ANNAT7, Annexin D7, Arabidopsis thaliana

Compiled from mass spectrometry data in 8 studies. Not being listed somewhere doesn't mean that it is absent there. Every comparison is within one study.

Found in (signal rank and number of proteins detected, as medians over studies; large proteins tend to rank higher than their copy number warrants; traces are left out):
- root | no. 1300 of 6200 (4 studies, 1100 to 1600)
- seed | no. 2300 of 7800 (1 study)

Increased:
- 72 h white light vs 0 h (etiolated), in whole seedlings of Arabidopsis thaliana Col-0 grown 3 days in the dark: 6.4× (n=3)
- 96 h white light vs 0 h (etiolated), in whole seedlings of Arabidopsis thaliana Col-0 grown 3 days in the dark: 5.8× (n=3)
- nitrogen starvation vs control with nitrogen, in atg5 knockout, in Arabidopsis thaliana plants: 5.7× (n=4)

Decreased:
- proUBQ10::sfGFP-MfnG (OMY-producing) vs wild type, in roots of 14-day-old Arabidopsis thaliana seedlings grown on MS Gelzan plates: 2.3× (n=3)

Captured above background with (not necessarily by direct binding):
- 5PCP-InsP5 bead pull-down vs control beads, in roots of 3-week-old Arabidopsis thaliana seedlings: quantified only in InsP7 analog beads (n=2)